Staphylococcus aureus purQ – Phosphoribosylformylglycinamidine synthase subunit PurQ

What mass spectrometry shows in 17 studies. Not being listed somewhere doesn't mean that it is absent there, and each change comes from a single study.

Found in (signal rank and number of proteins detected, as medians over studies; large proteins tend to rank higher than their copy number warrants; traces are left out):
  cultured cells; no. 520 of 1500 (12 studies, middle half 140 to 880)

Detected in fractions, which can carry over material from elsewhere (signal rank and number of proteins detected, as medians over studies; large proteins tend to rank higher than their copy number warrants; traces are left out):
  cultured cells, culture medium; no. 260 of 950 (2 studies, 140 to 380)

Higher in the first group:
  ciprofloxacin-resistant Staphylococcus aureus (strain NCTC 8325 background); A549 cell infection environment vs TSB medium: 14x (n=3)
  ciprofloxacin-sensitive Staphylococcus aureus (strain NCTC 8325 background); A549 cell infection environment vs TSB medium: 10x (n=3)
  Staphylococcus aureus USA300 JE2 strains grown in Mueller-Hinton broth; monensin-resistant mutant 1 vs susceptible parent strain: 5.4x (n=2)
  Staphylococcus aureus USA300 JE2 strains grown in Mueller-Hinton broth; monensin-resistant mutant 2 vs susceptible parent strain: 2.6x (n=2)
  Staphylococcus aureus USA300 JE2 strains grown in Mueller-Hinton broth; monensin-resistant mutant 3 vs susceptible parent strain: 2.4x (n=2)
  Staphylococcus aureus USA300 JE2 strains grown in Mueller-Hinton broth; monensin-resistant mutant 4 vs susceptible parent strain: 2.5x (n=2)
  secreted proteins from Staphylococcus aureus USA300 LAC cultures grown in TSB; 6 h vs 3 h of growth: 2.7x (n=4)
  secreted proteins from Staphylococcus aureus USA300 LAC cultures grown in TSB; 16 h vs 3 h of growth: 4x (n=4)
  culture supernatant (secretome) of methicillin-resistant Staphylococcus aureus MRSA-1369 grown in chemically defined medium; SS1045B (0.5 uM, 18 h) vs DMSO vehicle: 1.6x (n=3)
  Staphylococcus aureus JE2 (MRSA) cultures grown on agar; growth on bovine serum vs growth on BHI: 92x (n=5)
  Staphylococcus aureus JE2 (MRSA) cultures grown on agar; growth in milk vs growth on BHI: 7.4x (n=5)
  Staphylococcus aureus NCTC 8325 bacteria adhered to 3D-printed Ti-6Al-4V ELI surfaces for 8 h; TiO2 nanotube surface vs plain 3D-printed titanium surface: quantified only in TiO2 nanotubes (n=3)

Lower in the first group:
  culture supernatant of Staphylococcus aureus NCTC 8325 cells; sorafenib (1.5 µM) vs DMSO: 4.9x (n=4)
  Staphylococcus aureus strain BPH2760 cultured cells; pooled human serum (2 h) vs RPMI 1640 medium (2 h): 2.3x (n=6)
  Staphylococcus aureus strain BPH2819 cultured cells; pooled human serum (2 h) vs RPMI 1640 medium (2 h): 6.6x (n=6)
  S. aureus Newman cultured in TSB; crizotinib (0.5x MIC, 1 h) vs untreated: 2.3x (n=3)
  S. aureus Newman cultured in TSB; crizotinib (0.5x MIC, 2 h) vs untreated: 3.3x (n=3)
  Staphylococcus aureus NCTC 8325 cultures in exponential growth phase; 3.13 µM I16 vs DMSO, exponential phase: 2.7x (n=3)
  Staphylococcus aureus NCTC 8325 cultures in stationary growth phase; 3.13 µM I16 vs DMSO, stationary phase: 3.6x (n=3)
  Staphylococcus aureus USA300 LAC wild-type cells grown in TSB; 500 µM 2,2-dipyridyl (6 h) vs untreated: 3.6x (n=3)
  Staphylococcus aureus USA300 Lac (JE2) cells; 6 µM L15 (5 h) vs DMSO: 3.7x (n=4)
  Staphylococcus aureus JE2 (MRSA) cultures grown on agar; growth in milk vs growth on bovine serum: 11x (n=5)